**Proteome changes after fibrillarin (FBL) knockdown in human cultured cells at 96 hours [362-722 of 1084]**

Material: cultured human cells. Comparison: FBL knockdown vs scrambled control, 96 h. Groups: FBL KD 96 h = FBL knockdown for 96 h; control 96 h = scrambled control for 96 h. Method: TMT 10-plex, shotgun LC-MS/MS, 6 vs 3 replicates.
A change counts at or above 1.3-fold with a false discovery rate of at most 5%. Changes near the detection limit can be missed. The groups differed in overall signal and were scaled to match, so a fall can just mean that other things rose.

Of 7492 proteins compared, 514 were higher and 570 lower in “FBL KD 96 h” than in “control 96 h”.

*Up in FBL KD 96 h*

| symbol | fold | replicates agreeing |
| --- | --- | --- |
| GUF1 | 1.5x | 6/6 |
| SLC33A1 | 1.5x | 6/6 |
| UBE2G1 | 1.5x | 6/6 |
| CLCN3 | 1.5x | 6/6 |
| TENM3 | 1.5x | 6/6 |
| FBXL20 | 1.5x | 6/6 |
| SLC4A11 | 1.5x | 6/6 |
| TMX3 | 1.5x | 6/6 |
| YWHAE | 1.5x | 6/6 |
| TES | 1.5x | 6/6 |
| BTN3A3 | 1.5x | 6/6 |
| ADGRE5 | 1.5x | 6/6 |
| RAB5A | 1.5x | 6/6 |
| PGM1 | 1.5x | 6/6 |
| RICTOR | 1.5x | 6/6 |
| DERL2 | 1.5x | 6/6 |
| FNDC3B | 1.5x | 6/6 |
| TRIM44 | 1.5x | 6/6 |
| LGMN | 1.5x | 6/6 |
| RINT1 | 1.5x | 6/6 |
| IFT56 | 1.5x | 6/6 |
| SNAPIN | 1.5x | 6/6 |
| GALNT10 | 1.5x | 6/6 |
| SOD2 | 1.5x | 6/6 |
| STX12 | 1.5x | 6/6 |
| MYO9B | 1.5x | 6/6 |
| WWP2 | 1.5x | 6/6 |
| PLA2G15 | 1.5x | 6/6 |
| GOLGB1 | 1.5x | 6/6 |
| NUMB | 1.5x | 6/6 |
| CYB561 | 1.5x | 6/6 |
| TSC22D1 | 1.5x | 6/6 |
| TRAF1 | 1.5x | 6/6 |
| MFSD12 | 1.5x | 6/6 |
| GPR108 | 1.5x | 6/6 |
| NKAP | 1.5x | 6/6 |
| SORBS2 | 1.5x | 6/6 |
| GCC2 | 1.5x | 6/6 |
| EIF2AK3 | 1.5x | 6/6 |
| ARIH2 | 1.5x | 6/6 |
| STT3B | 1.5x | 6/6 |
| TOM1L2 | 1.5x | 6/6 |
| COLGALT1 | 1.5x | 6/6 |
| DYNC2LI1 | 1.5x | 6/6 |
| TXNL4B | 1.5x | 6/6 |
| MANEA | 1.5x | 6/6 |
| VTI1B | 1.5x | 6/6 |
| BTN3A2 | 1.5x | 6/6 |
| STAMBPL1 | 1.5x | 6/6 |
| PEBP1 | 1.5x | 6/6 |
| OSBPL2 | 1.5x | 6/6 |
| PHACTR4 | 1.5x | 6/6 |
| ACSS1 | 1.5x | 6/6 |
| FKTN | 1.5x | 6/6 |
| GPR39 | 1.5x | 6/6 |
| FKRP | 1.5x | 6/6 |
| OSBPL8 | 1.5x | 6/6 |
| GOLM2 | 1.5x | 6/6 |
| MAU2 | 1.5x | 6/6 |
| PNISR | 1.5x | 6/6 |
| YOD1 | 1.5x | 6/6 |
| COMMD1 | 1.5x | 6/6 |
| C8orf33 | 1.5x | 6/6 |
| CLPTM1L | 1.5x | 6/6 |
| IPO5 | 1.5x | 6/6 |
| ATXN1 | 1.5x | 6/6 |
| TMEM33 | 1.5x | 6/6 |
| VASN | 1.4x | 6/6 |
| TXN2 | 1.4x | 6/6 |
| RDH11 | 1.4x | 6/6 |
| HSPB8 | 1.4x | 6/6 |
| B3GALT6 | 1.4x | 5/6 |
| UBL4A | 1.4x | 6/6 |
| NFKBIL1 | 1.4x | 6/6 |
| NR2C2AP | 1.4x | 6/6 |
| MET | 1.4x | 6/6 |
| C3orf18 | 1.4x | 6/6 |
| AP2M1 | 1.4x | 6/6 |
| ABTB2 | 1.4x | 6/6 |
| ST13 | 1.4x | 6/6 |
| PRKAR2B | 1.4x | 6/6 |
| BTN3A1 | 1.4x | 6/6 |
| PDIA4 | 1.4x | 6/6 |
| MICU2 | 1.4x | 6/6 |
| AP4S1 | 1.4x | 6/6 |
| PPP1R37 | 1.4x | 6/6 |
| MERTK | 1.4x | 6/6 |
| CDCP1 | 1.4x | 6/6 |
| AMMECR1L | 1.4x | 6/6 |
| ANXA8 | 1.4x | 6/6 |
| TPCN1 | 1.4x | 6/6 |
| SRBD1 | 1.4x | 6/6 |
| RNF167 | 1.4x | 5/6 |
| SH3KBP1 | 1.4x | 6/6 |
| MKRN1 | 1.4x | 6/6 |
| RASA1 | 1.4x | 6/6 |
| ANTXR2 | 1.4x | 6/6 |
| MTIF2 | 1.4x | 6/6 |
| ISG20 | 1.4x | 6/6 |
| GGT5 | 1.4x | 6/6 |
| GOLPH3L | 1.4x | 6/6 |
| TMEM62 | 1.4x | 6/6 |
| AHCYL2 | 1.4x | 6/6 |
| AKR1A1 | 1.4x | 6/6 |
| PRAG1 | 1.4x | 6/6 |
| EIF5 | 1.4x | 6/6 |
| FAM133A | 1.4x | 6/6 |
| AHCYL1 | 1.4x | 6/6 |
| RNF7 | 1.4x | 6/6 |
| PARP9 | 1.4x | 6/6 |
| CEP135 | 1.4x | 6/6 |
| SERPINB9 | 1.4x | 6/6 |
| ANKRD49 | 1.4x | 6/6 |
| ACSL5 | 1.4x | 6/6 |
| PLOD1 | 1.4x | 6/6 |
| UBL7 | 1.4x | 6/6 |
| RBKS | 1.4x | 6/6 |
| OTUB1 | 1.4x | 6/6 |
| ISCU | 1.4x | 6/6 |
| YBEY | 1.4x | 6/6 |
| FAM117A | 1.4x | 6/6 |
| EIF3J | 1.4x | 6/6 |
| RUNDC1 | 1.4x | 6/6 |
| ERLIN1 | 1.4x | 6/6 |
| B4GALT1 | 1.4x | 6/6 |
| PDPR | 1.4x | 6/6 |
| AMMECR1 | 1.4x | 6/6 |
| TRIM38 | 1.4x | 6/6 |
| IRGQ | 1.4x | 6/6 |
| DGLUCY | 1.4x | 6/6 |
| DNAJC10 | 1.4x | 6/6 |
| ANKIB1 | 1.4x | 6/6 |
| TSC22D2 | 1.4x | 6/6 |
| UBXN1 | 1.4x | 6/6 |
| ATE1 | 1.4x | 6/6 |
| WDFY2 | 1.4x | 6/6 |
| MED15 | 1.4x | 6/6 |
| JAGN1 | 1.4x | 6/6 |
| MRI1 | 1.4x | 6/6 |
| MAX | 1.4x | 6/6 |
| LMBRD2 | 1.4x | 6/6 |
| SETD6 | 1.4x | 6/6 |
| COASY | 1.4x | 6/6 |
| RSPRY1 | 1.4x | 6/6 |
| PPP3R1 | 1.4x | 6/6 |
| AGPAT3 | 1.4x | 6/6 |
| CST1 | 1.4x | 6/6 |
| TNKS1BP1 | 1.4x | 6/6 |
| CCAR2 | 1.4x | 6/6 |
| ABCC10 | 1.4x | 6/6 |
| CPOX | 1.4x | 6/6 |
| PRMT9 | 1.4x | 6/6 |
| TPST2 | 1.4x | 6/6 |
| TJAP1 | 1.4x | 6/6 |
| POMGNT1 | 1.4x | 6/6 |
| RIGI | 1.4x | 6/6 |
| PRKAR2A | 1.4x | 6/6 |
| LYRM4 | 1.4x | 6/6 |
| SPAST | 1.4x | 6/6 |
| GHDC | 1.4x | 6/6 |
| PCTP | 1.4x | 6/6 |
| PLEKHA8 | 1.4x | 6/6 |
| NAAA | 1.4x | 6/6 |
| PDCD6 | 1.4x | 6/6 |
| LMCD1 | 1.4x | 6/6 |
| ATXN3 | 1.4x | 6/6 |
| PTPA | 1.4x | 6/6 |
| FBXL2 | 1.4x | 6/6 |
| SDR16C5 | 1.4x | 6/6 |
| IFI30 | 1.4x | 6/6 |
| COPS7B | 1.4x | 6/6 |
| SMAD3 | 1.4x | 6/6 |
| BTAF1 | 1.4x | 6/6 |
| TMEM50B | 1.4x | 6/6 |
| RAMAC | 1.4x | 6/6 |
| GLMN | 1.4x | 6/6 |
| TMEM87B | 1.4x | 6/6 |
| LASP1 | 1.4x | 6/6 |
| TRAF3 | 1.4x | 6/6 |
| RBM33 | 1.4x | 6/6 |
| SLC39A7 | 1.4x | 6/6 |

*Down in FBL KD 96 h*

| symbol | fold | replicates agreeing |
| --- | --- | --- |
| ZBTB33 | 1.5x | 6/6 |
| NEK7 | 1.5x | 6/6 |
| RPS17 | 1.5x | 6/6 |
| LRP1 | 1.5x | 6/6 |
| RTKN | 1.5x | 6/6 |
| CPNE8 | 1.5x | 6/6 |
| RRP12 | 1.5x | 6/6 |
| KPNA2 | 1.5x | 6/6 |
| RPL23A | 1.5x | 6/6 |
| RPL7A | 1.5x | 6/6 |
| NDUFAF2 | 1.5x | 6/6 |
| PSAT1 | 1.5x | 6/6 |
| RPL32 | 1.5x | 6/6 |
| AKT1 | 1.5x | 6/6 |
| RPS11 | 1.5x | 6/6 |
| RPS27 | 1.5x | 6/6 |
| RGMB | 1.5x | 6/6 |
| GTSE1 | 1.5x | 6/6 |
| CHCHD2 | 1.5x | 6/6 |
| DIAPH2 | 1.5x | 6/6 |
| RPS26 | 1.5x | 6/6 |
| SGO2 | 1.5x | 6/6 |
| GAS2L3 | 1.5x | 6/6 |
| PHGDH | 1.5x | 6/6 |
| RPS3A | 1.5x | 6/6 |
| PKN1 | 1.5x | 6/6 |
| LRRC75A | 1.5x | 6/6 |
| LRRC59 | 1.5x | 6/6 |
| R3HDM4 | 1.5x | 6/6 |
| NLN | 1.5x | 6/6 |
| ELOVL1 | 1.5x | 6/6 |
| ASF1B | 1.5x | 6/6 |
| PLEKHA2 | 1.5x | 6/6 |
| MIS18BP1 | 1.5x | 6/6 |
| NAV3 | 1.5x | 6/6 |
| CDC20 | 1.5x | 6/6 |
| KCTD12 | 1.5x | 6/6 |
| C12orf57 | 1.5x | 6/6 |
| MLLT3 | 1.5x | 6/6 |
| ARMCX2 | 1.5x | 6/6 |
| CENPU | 1.5x | 6/6 |
| RPL36AL | 1.5x | 6/6 |
| PDSS2 | 1.5x | 6/6 |
| DDX50 | 1.5x | 6/6 |
| RPS20 | 1.5x | 6/6 |
| CEP170 | 1.5x | 6/6 |
| RPS13 | 1.5x | 6/6 |
| TSR3 | 1.5x | 6/6 |
| RPS7 | 1.5x | 6/6 |
| RGS19 | 1.5x | 6/6 |
| NIPSNAP1 | 1.5x | 6/6 |
| RPL26 | 1.5x | 6/6 |
| MAD2L1 | 1.5x | 6/6 |
| ZNF267 | 1.5x | 6/6 |
| ZNF791 | 1.5x | 6/6 |
| NEMP1 | 1.5x | 6/6 |
| ETNK1 | 1.5x | 6/6 |
| LIMCH1 | 1.5x | 6/6 |
| FASTKD2 | 1.5x | 6/6 |
| SPANXB1 | 1.5x | 6/6 |
| RPL6 | 1.5x | 6/6 |
| RGS12 | 1.5x | 6/6 |
| POLD1 | 1.5x | 6/6 |
| RPL13A | 1.5x | 6/6 |
| ATL1 | 1.5x | 6/6 |
| RAD51 | 1.5x | 6/6 |
| GNPNAT1 | 1.5x | 6/6 |
| ZNF845 | 1.5x | 6/6 |
| PRR36 | 1.5x | 6/6 |
| CBL | 1.5x | 6/6 |
| DKK1 | 1.5x | 6/6 |
| PRORP | 1.5x | 6/6 |
| PDLIM4 | 1.5x | 6/6 |
| RPS4X | 1.5x | 6/6 |
| CAPRIN1 | 1.5x | 6/6 |
| ATP6V0A4 | 1.5x | 6/6 |
| SHCBP1 | 1.5x | 6/6 |
| MAP4 | 1.5x | 6/6 |
| NIPSNAP2 | 1.5x | 6/6 |
| SERBP1 | 1.5x | 6/6 |
| USP22 | 1.5x | 6/6 |
| BTBD2 | 1.5x | 6/6 |
| CCND3 | 1.5x | 6/6 |
| PDLIM2 | 1.5x | 6/6 |
| CCDC124 | 1.5x | 6/6 |
| ZNF319 | 1.5x | 6/6 |
| RPL36A | 1.5x | 6/6 |
| VKORC1L1 | 1.5x | 6/6 |
| ESRP2 | 1.5x | 6/6 |
| PSMD2 | 1.5x | 6/6 |
| RAP1GAP2 | 1.4x | 6/6 |
| CORO7 | 1.4x | 6/6 |
| CACYBP | 1.4x | 6/6 |
| LARP1 | 1.4x | 6/6 |
| CKS2 | 1.4x | 6/6 |
| C9orf40 | 1.4x | 6/6 |
| RPL8 | 1.4x | 6/6 |
| SPCS1 | 1.4x | 6/6 |
| RPL5 | 1.4x | 6/6 |
| RPS24 | 1.4x | 6/6 |
| SGO1 | 1.4x | 6/6 |
| C19orf47 | 1.4x | 6/6 |
| BAX | 1.4x | 6/6 |
| DDX28 | 1.4x | 6/6 |
| CCNB1 | 1.4x | 6/6 |
| POLRMT | 1.4x | 6/6 |
| STBD1 | 1.4x | 6/6 |
| RPL18A | 1.4x | 6/6 |
| MASTL | 1.4x | 6/6 |
| AMFR | 1.4x | 6/6 |
| RPL27 | 1.4x | 6/6 |
| RIOK3 | 1.4x | 6/6 |
| BTBD1 | 1.4x | 6/6 |
| SUMO1 | 1.4x | 6/6 |
| RFC1 | 1.4x | 6/6 |
| TUBB6 | 1.4x | 6/6 |
| SESTD1 | 1.4x | 6/6 |
| DUS3L | 1.4x | 6/6 |
| UNG | 1.4x | 6/6 |
| OSBPL6 | 1.4x | 6/6 |
| PPA1 | 1.4x | 6/6 |
| CRABP2 | 1.4x | 6/6 |
| CSRP1 | 1.4x | 6/6 |
| TUBB8B | 1.4x | 6/6 |
| LRRC20 | 1.4x | 6/6 |
| RPL23 | 1.4x | 6/6 |
| CKS1B | 1.4x | 6/6 |
| ITPA | 1.4x | 6/6 |
| MRM3 | 1.4x | 6/6 |
| GAREM1 | 1.4x | 6/6 |
| ZNF765 | 1.4x | 6/6 |
| SC5D | 1.4x | 6/6 |
| PNPLA2 | 1.4x | 6/6 |
| RNASEH1 | 1.4x | 6/6 |
| RPL7 | 1.4x | 6/6 |
| GLUD1 | 1.4x | 6/6 |
| MAPK9 | 1.4x | 6/6 |
| ARRB2 | 1.4x | 6/6 |
| SLC44A2 | 1.4x | 6/6 |
| CEP55 | 1.4x | 6/6 |
| ZNF185 | 1.4x | 6/6 |
| TRAF4 | 1.4x | 6/6 |
| RPL35A | 1.4x | 6/6 |
| HMGCL | 1.4x | 6/6 |
| TUBB1 | 1.4x | 6/6 |
| CGAS | 1.4x | 6/6 |
| SEPTIN7 | 1.4x | 6/6 |
| RPL34 | 1.4x | 6/6 |
| RPL15 | 1.4x | 6/6 |
| PCBD1 | 1.4x | 6/6 |
| NIPSNAP3A | 1.4x | 6/6 |
| REEP6 | 1.4x | 6/6 |
| ALDH1B1 | 1.4x | 6/6 |
| SMAGP | 1.4x | 6/6 |
| ZNF22 | 1.4x | 6/6 |
| KBTBD2 | 1.4x | 6/6 |
| RPS5 | 1.4x | 6/6 |
| HSPG2 | 1.4x | 6/6 |
| STAU1 | 1.4x | 6/6 |
| CD274 | 1.4x | 6/6 |
| DNAJB6 | 1.4x | 6/6 |
| WDR55 | 1.4x | 6/6 |
| RPL36 | 1.4x | 6/6 |
| SMYD3 | 1.4x | 6/6 |
| ALDOC | 1.4x | 6/6 |
| PKIG | 1.4x | 6/6 |
| MAGI3 | 1.4x | 6/6 |
| RPL3 | 1.4x | 6/6 |
| LOX | 1.4x | 6/6 |
| FDX1 | 1.4x | 6/6 |
| TOP2A | 1.4x | 6/6 |
| RPL18 | 1.4x | 6/6 |
| KIF2C | 1.4x | 6/6 |
| METTL14 | 1.4x | 6/6 |
| GPRIN1 | 1.4x | 6/6 |
| PLGRKT | 1.4x | 6/6 |
| ALDH2 | 1.4x | 6/6 |
| WDR87 | 1.4x | 6/6 |
| PALLD | 1.4x | 6/6 |
| CBX2 | 1.4x | 6/6 |